**HexCer 18:2;O2/18:0**

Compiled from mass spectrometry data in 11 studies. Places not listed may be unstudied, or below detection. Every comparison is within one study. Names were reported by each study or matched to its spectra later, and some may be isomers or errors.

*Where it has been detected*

• blood plasma (Homo sapiens); 2 studies
• basal ganglia (Mus musculus); 2 studies
• cerebellum (Mus musculus); 2 studies
• cerebral cortex (Mus musculus); 2 studies
• hippocampus (Mus musculus); 2 studies
• hypothalamus (Mus musculus); 2 studies
• medulla (Mus musculus); 2 studies
• midbrain (Mus musculus); 2 studies
• olfactory bulb (Mus musculus); 2 studies
• pons (Mus musculus); 2 studies
• thalamus (Mus musculus); 2 studies
• melanoma xenograft tumor (Homo sapiens with Mus musculus); 1 study
• superior frontal white matter (Homo sapiens); 1 study
• superior parietal grey matter (Homo sapiens); 1 study
• superior parietal white matter (Homo sapiens); 1 study
• hippocampus (Homo sapiens); 1 study
• feces (Homo sapiens); 1 study
• brain (Mesocricetus auratus); 1 study
• blood plasma (Mus musculus); 1 study
• liver (Rattus norvegicus); 1 study

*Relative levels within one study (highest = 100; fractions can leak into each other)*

• Mus musculus: medulla 100, pons 93, thalamus 90, hypothalamus 85, down to olfactory bulb 22

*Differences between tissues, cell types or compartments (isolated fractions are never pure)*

• cerebellum vs cerebral cortex — brain regions of 92-week-old wild-type C57BL/6N mice — 2-fold lower (n=16)
• olfactory bulb vs cerebral cortex — brain regions of 92-week-old wild-type C57BL/6N mice — 2.6-fold lower (n=15)